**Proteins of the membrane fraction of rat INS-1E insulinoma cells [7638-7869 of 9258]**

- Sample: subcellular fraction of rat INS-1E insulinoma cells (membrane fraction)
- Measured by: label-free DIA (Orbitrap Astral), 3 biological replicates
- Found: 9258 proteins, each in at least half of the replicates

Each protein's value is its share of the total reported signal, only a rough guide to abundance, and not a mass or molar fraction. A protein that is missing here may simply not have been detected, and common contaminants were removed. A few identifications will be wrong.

rank,gene,accession,name,share (ppm),seen in
7638,Tedc2,F7F7S8,Tubulin epsilon and delta complex 2,1.8,3/3
7639,Zbtb17,F7FQA4,Zinc finger and BTB domain-containing protein 17,1.8,3/3
7640,Fsd1,B1H2A2,Fibronectin type III and SPRY domain-containing protein 1,1.8,3/3
7641,Pkn1,Q63433,Serine/threonine-protein kinase N1,1.8,3/3
7642,Adipor1,G3V6I6,Adiponectin receptor 1,1.8,3/3
7643,Pml,A0A8I6GKM3,PML nuclear body scaffold,1.8,3/3
7644,Rhpn2,D4A8N7,Rhophilin-2,1.8,2/3
7645,Tsc22d4,Q3B8N7,TSC22 domain family protein 4,1.8,3/3
7646,Ccdc85c,A0A8I5YBH3,Coiled-coil domain containing 85C,1.8,3/3
7647,Kctd17,A0A8I6AKZ1,Potassium channel tetramerization domain containing 17,1.8,3/3
7648,Hoxc9,D4A0V9,Homeobox protein,1.8,3/3
7649,Gys1,A2RRU1,"Glycogen [starch] synthase, muscle",1.8,3/3
7650,Evc,A0A8I5Y1H2,EvC ciliary complex subunit 1,1.8,3/3
7651,Cttnbp2,Q2IBD4,Cortactin-binding protein 2,1.7,3/3
7652,Btbd10,A0A8I6A2B2,BTB domain containing 10,1.7,3/3
7653,Cyp2r1,F7FAJ1,"Cytochrome P450, family 2, subfamily r, polypeptide 1",1.7,3/3
7654,Itpk1,A0A0G2K7L4,Inositol-tetrakisphosphate 1-kinase,1.7,3/3
7655,Gmpr,A0ABK0LKF6,GMP reductase,1.7,3/3
7656,Cluap1,Q6AYJ5,Clusterin-associated protein 1,1.7,3/3
7657,Gtpbp2,D4ABV1,GTP binding protein 2,1.7,3/3
7658,Rabep2,Q5EBC7,Rab GTPase-binding effector protein 2,1.7,3/3
7659,Rfxank,Q5PQM6,Regulatory factor X-associated ankyrin-containing protein,1.7,3/3
7660,Sema4a,A0A1B0GWV9,Semaphorin 4A,1.7,3/3
7661,Mctp1,A0A286YFH5,Multiple C2 and transmembrane domain-containing protein 1,1.7,3/3
7662,Alkbh3,Q5XIC8,Alpha-ketoglutarate-dependent dioxygenase alkB homolog 3,1.7,3/3
7663,Prrt1b,A0ABK0M9H8,Proline rich transmembrane protein 1B,1.7,3/3
7664,Pja2,Q63364,E3 ubiquitin-protein ligase Praja-2,1.7,3/3
7665,Axin1,O70239,Axin-1,1.7,3/3
7666,Lama5,F1MAN8,Laminin subunit alpha 5,1.7,3/3
7667,Znhit2,F7FG21,"Zinc finger, HIT-type containing 2",1.7,3/3
7668,Fmo5,Q8K4C0,Flavin-containing monooxygenase 5,1.7,3/3
7669,Prr14,A0A8I6ACP9,Proline rich 14,1.7,3/3
7670,Kmt5b,P0C2N5,Histone-lysine N-methyltransferase KMT5B,1.7,3/3
7671,Neurl1b,C9DQJ9,E3 ubiquitin-protein ligase NEURL1B,1.7,3/3
7672,Cdk10,G3V814,Cyclin-dependent kinase 10,1.7,3/3
7673,Tsen15,A0A0G2K1V3,tRNA-splicing endonuclease subunit SEN15,1.7,3/3
7674,Ppfia2,A0A8I6AM56,PTPRF interacting protein alpha 2,1.7,3/3
7675,Sh3d19,A0A8I6A086,SH3 domain containing 19,1.7,3/3
7676,Insig1,Q08755,Insulin-induced gene 1 protein,1.7,3/3
7677,Xbp1,A0A140TAA7,X-box-binding protein 1,1.7,3/3
7678,Fhl1,Q9WUH4,Four and a half LIM domains protein 1,1.7,3/3
7679,Hap1,P54256,Huntingtin-associated protein 1,1.7,3/3
7680,Zfp746,A0A8I6AAQ7,Zinc finger protein 746,1.7,3/3
7681,Zscan2,F1M9Z0,Zinc finger and SCAN domain containing 2,1.7,3/3
7682,Kbtbd11,D4A5J1,Kelch repeat and BTB domain containing 11,1.7,3/3
7683,Nt5m,D4A5J2,"5',3'-nucleotidase, mitochondrial",1.7,3/3
7684,Magi2,A0A8I6AQ06,"Membrane associated guanylate kinase, WW and PDZ domain containing 2",1.7,3/3
7685,Rpap2,Q5I0E6,RNA polymerase II subunit B1 CTD phosphatase Rpap2,1.7,3/3
7686,Mak,P20793,Serine/threonine-protein kinase MAK,1.7,3/3
7687,Atg12,Q2TBJ5,Ubiquitin-like protein ATG12,1.7,3/3
7688,Col14a1,D3ZZT9,Collagen alpha-1(XIV) chain,1.7,3/3
7689,Rbak,F1M2Y6,RB-associated KRAB zinc finger,1.7,3/3
7690,Kctd18,D4A827,Potassium channel tetramerization domain containing 18,1.7,3/3
7691,Onecut2,A0A0G2KA21,One cut homeobox 2,1.7,3/3
7692,Fnbp1,Q8R511,Formin-binding protein 1,1.7,3/3
7693,N4bp2l2,Q66H65,NEDD4-binding protein 2-like 2,1.7,3/3
7694,Tp53bp2,F1M5H6,"Tumor protein p53 binding protein, 2",1.7,3/3
7695,Scrt1,D4A919,Transcriptional repressor scratch 1,1.7,3/3
7696,Maf1,Q5XIH0,Repressor of RNA polymerase III transcription MAF1 homolog,1.7,3/3
7697,Fra10ac1,A0ABK0M0J9,FRA10A associated CGG repeat 1,1.7,3/3
7698,Pbx3,A0A0G2K9K8,PBX homeobox 3,1.7,3/3
7699,Xkr5,F7F7I4,XK-related protein,1.7,3/3
7700,Adgrg4,A0ABK0LVV3,Adhesion G protein-coupled receptor G4,1.7,3/3
7701,Abhd3,D4A3D4,Phospholipase ABHD3,1.7,3/3
7702,Sdsl,A0A6N3IN21,Serine dehydratase-like,1.7,2/3
7703,Nfib,O70186,Nuclear factor 1,1.7,3/3
7704,Ttc38,D4ACL2,Tetratricopeptide repeat protein 38,1.7,2/3
7705,Mertk,P57097,Tyrosine-protein kinase Mer,1.7,3/3
7706,Ace2,Q5EGZ1,Angiotensin-converting enzyme 2,1.7,2/3
7707,Tfpt,Q9JMG6,TCF3 fusion partner homolog,1.7,3/3
7708,Phlpp2,D4A254,PH domain leucine-rich repeat-containing protein phosphatase 2,1.7,3/3
7709,Stat5b,A0A0G2JSR4,Signal transducer and activator of transcription,1.7,3/3
7710,Mbnl3,D3ZQV3,Muscleblind-like splicing regulator 3,1.7,3/3
7711,Scube1,F1M987,"Signal peptide, CUB domain and EGF like domain containing 1",1.7,3/3
7712,Ttl,G3V8C8,Tubulin--tyrosine ligase,1.7,3/3
7713,Olfm2,Q568Y7,Noelin-2,1.7,3/3
7714,Snx24,Q5U2S5,Sorting nexin-24,1.7,2/3
7715,Tead3,F7EPU7,Transcriptional enhancer factor TEF-5,1.7,3/3
7716,Jph1,D3ZQ55,Junctophilin,1.7,3/3
7717,Slc44a3,Q6AY92,Choline transporter-like protein 3,1.7,3/3
7718,Ift70a2,Q4QQS2,Intraflagellar transport protein 70A2,1.7,3/3
7719,Lhpp,Q5I0D5,Phospholysine phosphohistidine inorganic pyrophosphate phosphatase,1.7,2/3
7720,N4bp2,A0A8I6A1M1,NEDD4 binding protein 2,1.7,3/3
7721,Rnaseh2b,Q5XI96,Ribonuclease H2 subunit B,1.7,3/3
7722,Chuk,A0A8I5ZSH4,Inhibitor of nuclear factor kappa-B kinase subunit alpha,1.7,3/3
7723,Rusc2,A0A8I5ZY69,RUN and SH3 domain containing 2,1.6,3/3
7724,Bspry,Q6P6S3,B box and SPRY domain-containing protein,1.6,3/3
7725,Rdh10,Q80ZF7,Retinol dehydrogenase 10,1.6,3/3
7726,Dph6,Q5M9F5,Diphthine--ammonia ligase,1.6,2/3
7727,Zfp496,F1LVS9,Zinc finger protein 496,1.6,3/3
7728,Ddx11,A0ABK0M783,DEAD/H-box helicase 11,1.6,3/3
7729,Cenpb,A0A0G2KAW9,Major centromere autoantigen B,1.6,3/3
7730,Sh3gl3,O35180,Endophilin-A3,1.6,3/3
7731,Slc44a2,A0A8I6G961,Choline transporter-like protein,1.6,3/3
7732,Hs6st2,D3ZEK5,Heparan-sulfate 6-O-sulfotransferase,1.6,3/3
7733,Vgll4,A6IKX3,Vestigial like 4 (Drosophila),1.6,2/3
7734,Setd7,A0A8I6A0F7,Histone-lysine N-methyltransferase SETD7,1.6,3/3
7735,Mcc,A0ABK0LLJ8,MCC regulator of WNT signaling pathway,1.6,3/3
7736,Repin1,Q68H95,DNA-binding protein REPIN1,1.6,3/3
7737,Creb3l1,Q66HA2,Cyclic AMP-responsive element-binding protein 3-like protein 1,1.6,3/3
7738,Gss,A0A8I6AYD3,Glutathione synthetase,1.6,3/3
7739,Myo1e,Q63356,Unconventional myosin-Ie,1.6,2/3
7740,Cenpi,Q63517,Centromere protein I,1.6,3/3
7741,Khdrbs2,Q920F3,"KH domain-containing, RNA-binding, signal transduction-associated protein 2",1.6,3/3
7742,Slitrk5,M0R9U3,"SLIT and NTRK-like family, member 5",1.6,3/3
7743,Ddx10,A0ABK0LIL3,ATP-dependent RNA helicase,1.6,3/3
7744,Stard5,D3ZN38,StAR-related lipid transfer protein 5,1.6,3/3
7745,Gng2,A0ABK0LUW9,Guanine nucleotide-binding protein subunit gamma,1.6,3/3
7746,Nab2,A0A8I6B288,Ngfi-A binding protein 2,1.6,3/3
7747,Rilpl1,D3ZUQ0,RILP-like protein 1,1.6,3/3
7748,Atxn7l3,D4A5H7,Ataxin-7-like protein 3,1.6,3/3
7749,Pms2,A0A0G2JW47,"PMS1 homolog 2, mismatch repair system component",1.6,3/3
7750,Ifi35,A0A8I6ACU1,Interferon-induced protein 35,1.6,3/3
7751,Iglon5,A0ABK0LA63,IgLON family member 5,1.6,3/3
7752,Cep85l,F7EXF4,Centrosomal protein 85-like,1.6,3/3
7753,Thyn1,Q6P3E0,Thymocyte nuclear protein 1,1.6,3/3
7754,Tonsl,D4A615,Tonsoku-like protein,1.6,3/3
7755,Zfp868,Q6P6Q8,Similar to expressed sequence AI449175,1.6,3/3
7756,Tubd1,A0A0G2K6I6,Tubulin delta chain,1.6,3/3
7757,Zfp873,F1M3Z8,Zinc finger protein 873,1.6,2/3
7758,Cip2a,D3ZF50,Cellular inhibitor of PP2A,1.6,3/3
7759,Invs,A0ABK0LN11,Inversin,1.6,3/3
7760,Ric8b,A0A0G2JV09,Synembryn,1.6,3/3
7761,Zkscan8,D4A3X9,Zinc finger with KRAB and SCAN domains 8,1.6,3/3
7762,Mien1,D3ZSU7,Migration and invasion enhancer 1,1.6,3/3
7763,Cfdp1,Q75UQ2,Craniofacial development protein 1,1.6,3/3
7764,Plekhg6,A0ABK0LR97,Pleckstrin homology and RhoGEF domain containing G6,1.6,3/3
7765,Gbp7,D3ZV82,Guanylate binding protein 7,1.6,2/3
7766,Pphln1,A0A8I6B6J6,Periphilin 1,1.6,2/3
7767,Ypel5,D4A4Q3,Protein yippee-like,1.6,3/3
7768,Zbtb4,D4A8X0,Zinc finger and BTB domain-containing protein 4,1.6,3/3
7769,Tecpr1,Q3ZBA0,Tectonin beta-propeller repeat-containing protein 1,1.6,2/3
7770,Atxn7l1,F1M9V0,Ataxin 7-like 1,1.6,3/3
7771,Limd2,A0A8I5YCL6,LIM domain containing 2,1.6,3/3
7772,Cacnb1,G3V6K8,Voltage-dependent L-type calcium channel subunit beta-1,1.6,3/3
7773,F13b,B1H260,Coagulation factor XIII B chain,1.6,3/3
7774,Dnajb4,Q5XIP0,DnaJ heat shock protein family (Hsp40) member B4,1.6,3/3
7775,Akap7,Q6JP77,A-kinase anchor protein 7 isoforms delta and gamma,1.6,3/3
7776,Ostf1,Q6P686,Osteoclast-stimulating factor 1,1.6,3/3
7777,Fastkd3,Q68FN9,"FAST kinase domain-containing protein 3, mitochondrial",1.6,3/3
7778,Kbtbd2,D3ZVS6,Kelch repeat and BTB domain containing 2,1.6,3/3
7779,Cbln1,P63182,Cerebellin-1,1.6,3/3
7780,Nthl1,D4A4E8,Endonuclease III-like protein 1,1.6,3/3
7781,Nsl1,A0A8I5ZLI9,NSL1 component of MIS12 kinetochore complex,1.6,3/3
7782,Synpo,A0A8I6AKF5,Myozenin 3,1.6,2/3
7783,Mapk4,G3V9J9,Mitogen-activated protein kinase 4,1.6,2/3
7784,Agl,D4AEH9,Glycogen debranching enzyme,1.6,3/3
7785,Hif1an,B0BNG5,Hypoxia inducible factor 1 subunit alpha inhibitor,1.6,3/3
7786,Mindy2,A0A8I5ZV90,Ubiquitin carboxyl-terminal hydrolase,1.6,3/3
7787,Tmem178a,Q68FV0,Transmembrane protein 178A,1.6,3/3
7788,Fnta,Q5RKJ4,Protein farnesyltransferase/geranylgeranyltransferase type-1 subunit alpha,1.6,3/3
7789,Nipa2,D3ZUV1,NIPA magnesium transporter 2,1.6,3/3
7790,Prune1,Q6AYG3,Exopolyphosphatase PRUNE1,1.6,2/3
7791,Lpp,Q5XI07,Lipoma-preferred partner homolog,1.6,3/3
7792,Crem,Q03061,cAMP-responsive element modulator,1.6,3/3
7793,Trim39,Q6MFZ5,E3 ubiquitin-protein ligase TRIM39,1.6,3/3
7794,Gstt1,Q01579,Glutathione S-transferase theta-1,1.6,2/3
7795,Rlc-a,P13832,Myosin regulatory light chain RLC-A,1.6,2/3
7796,Nrxn2,Q63374,Neurexin-2,1.6,3/3
7797,Lhfpl4,Q7TSY2,LHFPL tetraspan subfamily member 4 protein,1.6,3/3
7798,Mme,P07861,Neprilysin,1.6,3/3
7799,Garre1,A0A8J8XFB5,Granule associated Rac and RHOG effector 1,1.6,3/3
7800,Kcmf1,A0A8I5ZJH0,E3 ubiquitin-protein ligase KCMF1,1.6,3/3
7801,Rnf145,F7F591,RING finger protein 145,1.6,3/3
7802,Zfp189,A0A0G2K0C7,Zinc finger protein 189,1.6,3/3
7803,Glcci1,A0A0G2JU60,Glucocorticoid-induced transcript 1 protein,1.5,3/3
7804,Mtr,Q9Z2Q4,Methionine synthase,1.5,3/3
7805,Chchd7,A0ABK0LBZ4,Coiled-coil-helix-coiled-coil-helix domain-containing protein 7,1.5,3/3
7806,Prelid3b,Q6P9U4,PRELI domain containing protein 3B,1.5,3/3
7807,Mllt11,Q5M971,Protein AF1q,1.5,3/3
7808,Mid2,A0A0G2JWJ3,RING-type E3 ubiquitin transferase,1.5,3/3
7809,Atn1,A0ABK0M558,Atrophin 1,1.5,3/3
7810,C2h1orf52,A0A8I6AL75,Similar to human chromosome 1 open reading frame 52,1.5,3/3
7811,Mcm10,D3Z8C4,Protein MCM10 homolog,1.5,3/3
7812,Kcnc1,P25122,Voltage-gated potassium channel KCNC1,1.5,3/3
7813,Sanbr,A1A5R8,SANT and BTB domain regulator of class switch recombination,1.5,3/3
7814,Ccdc126,B5DEZ3,Coiled-coil domain containing 126,1.5,3/3
7815,Gfra1,Q62997,GDNF family receptor alpha-1,1.5,3/3
7816,Ext1,G3V901,Exostosin-1,1.5,3/3
7817,Dact1,A0ABK0LXX0,Dishevelled-binding antagonist of beta-catenin 1,1.5,3/3
7818,Wrap53,Q5XII5,Telomerase Cajal body protein 1,1.5,3/3
7819,Dnph1,O35820,5-hydroxymethyl-dUMP N-hydrolase,1.5,3/3
7820,Acss2,A0A8I6GJ11,Propionate--CoA ligase,1.5,2/3
7821,Tmem248,Q6AY76,Transmembrane protein 248,1.5,3/3
7822,Cox17,A0ABK0L402,Cytochrome c oxidase copper chaperone COX17,1.5,3/3
7823,Flcn,Q76JQ2,Folliculin,1.5,3/3
7824,Tpgs2,Q6AXS8,Tubulin polyglutamylase complex subunit 2,1.5,3/3
7825,Efhd2,Q4FZY0,EF-hand domain-containing protein D2,1.5,2/3
7826,Nudcd2,Q5M823,NudC domain-containing protein 2,1.5,2/3
7827,Smpdl3b,Q4V7D9,Acid sphingomyelinase-like phosphodiesterase,1.5,3/3
7828,Rubcn,A0A0G2K687,Rubicon autophagy regulator,1.5,3/3
7829,Rorc,A0A0G2QC01,RAR-related orphan receptor C,1.5,3/3
7830,Tmem267,A0A8I6AG39,Transmembrane protein 267,1.5,3/3
7831,Hspbap1,Q5BKC6,HSPB1-associated protein 1,1.5,3/3
7832,Pced1b,A0A8I5Y736,PC-esterase domain containing 1B,1.5,2/3
7833,Pygo2,B5DFG8,Pygopus family PHD finger 2,1.5,3/3
7834,Ltbp1,A0ABK0LQQ3,Tetratricopeptide repeat protein 27,1.5,2/3
7835,Ptpn12,A0A8I5ZN71,Tyrosine-protein phosphatase non-receptor type 12,1.5,2/3
7836,Tubg2,A0A8I6A8A1,Tubulin gamma chain,1.5,3/3
7837,Rnf41,A0A8J8XH25,RING-type E3 ubiquitin transferase,1.5,3/3
7838,Rad51d,A0A8L2Q4J8,Ring finger and FYVE-like domain containing E3 ubiquitin protein ligase,1.5,3/3
7839,Psmg4,A0ABK0LFQ4,Proteasome assembly chaperone 4,1.5,2/3
7840,Slc2a5,P43427,"Solute carrier family 2, facilitated glucose transporter member 5",1.5,3/3
7841,Il3ra,E9PSX4,Interleukin-3 receptor subunit alpha,1.5,3/3
7842,Def8,Q4V8I4,Differentially expressed in FDCP 8 homolog,1.5,3/3
7843,Ubl5,A0ABK0LJN3,Ubiquitin-like protein 5,1.5,3/3
7844,Pafah1b3,O35263,Platelet-activating factor acetylhydrolase IB subunit alpha1,1.5,3/3
7845,Tinf2,A0A8I5ZKC5,TERF1 interacting nuclear factor 2,1.5,3/3
7846,Jam3,Q68FQ2,Junctional adhesion molecule C,1.5,3/3
7847,Qtrt1,Q4QR99,Queuine tRNA-ribosyltransferase catalytic subunit 1,1.5,3/3
7848,Rap2c,D3ZK56,Ras-related protein Rap-2,1.5,3/3
7849,Cdkn1b,A0ABK0LCD0,Cyclin-dependent kinase inhibitor 1B,1.5,3/3
7850,Tacc3,A0A8I5Y652,"Transforming, acidic coiled-coil containing protein 3",1.5,2/3
7851,Agrn,D4A2F1,Agrin,1.5,3/3
7852,Ccdc43,Q5BK07,Coiled-coil domain-containing protein 43,1.5,3/3
7853,Reck,A0A0G2JZ40,Reversion-inducing cysteine-rich protein with Kazal motifs,1.5,3/3
7854,Pik3r1,Q63787,Phosphatidylinositol 3-kinase regulatory subunit alpha,1.5,3/3
7855,Ssh2,A0ABK0LZ34,protein-serine/threonine phosphatase,1.5,3/3
7856,Stk40,Q7TNL4,Serine/threonine-protein kinase 40,1.5,3/3
7857,Brinp2,Q8K1M8,BMP/retinoic acid-inducible neural-specific protein 2,1.5,3/3
7858,Bmpr1a,Q78EA7,Bone morphogenetic protein receptor type-1A,1.5,3/3
7859,Cacng6,Q8VHW7,Voltage-dependent calcium channel gamma-6 subunit,1.5,3/3
7860,Pex11a,A0ABK0LWR2,Peroxisomal biogenesis factor 11 alpha,1.5,3/3
7861,Asrgl1,Q8VI04,Isoaspartyl peptidase/L-asparaginase,1.5,3/3
7862,Polr2i,D4A531,DNA-directed RNA polymerase subunit,1.5,3/3
7863,Vstm2b,A0ABK0LXK8,V-set and transmembrane domain containing 2B,1.5,3/3
7864,Slc22a23,Q9QZG1,Solute carrier family 22 member 23,1.5,3/3
7865,Cenpv,D4A9A3,Centromere protein V,1.5,3/3
7866,Dennd6b,D3ZAE3,DENN domain containing 6B,1.5,3/3
7867,Acvr2a,P38444,Activin receptor type-2A,1.5,3/3
7868,Pank2,F1LT70,Pantothenate kinase 2,1.4,3/3
7869,Cdk20,Q4KM34,Cyclin-dependent kinase 20,1.4,3/3